## Plasma fatty acids in Pirc rats fed free EPA with or without naproxen

Male F344 Pirc rats, an Apc-mutant model of familial adenomatous polyposis, were fed 2% eicosapentaenoic acid (EPA) as the free fatty acid for 20 weeks. One group also received 200 ppm naproxen, a cyclooxygenase-inhibiting NSAID, in the diet, and this group is compared here with EPA alone. Plasma fatty acids were measured by targeted LC-MS/MS.

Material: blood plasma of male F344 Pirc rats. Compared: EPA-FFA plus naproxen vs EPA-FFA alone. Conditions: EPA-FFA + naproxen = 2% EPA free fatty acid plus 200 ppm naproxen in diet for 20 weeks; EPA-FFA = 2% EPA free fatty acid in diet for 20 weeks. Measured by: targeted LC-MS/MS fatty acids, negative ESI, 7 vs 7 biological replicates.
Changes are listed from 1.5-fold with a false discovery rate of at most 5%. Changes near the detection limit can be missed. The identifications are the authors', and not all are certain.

Of 30 compounds tested, none was higher and 1 lower in “EPA-FFA + naproxen” than in “EPA-FFA”.

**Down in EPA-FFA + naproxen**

| metabolite | fold |
| --- | --- |
| Docosahexaenoic acid | 1.8× |

Docosahexaenoic acid was lower with the combination than with EPA alone, a modest drop.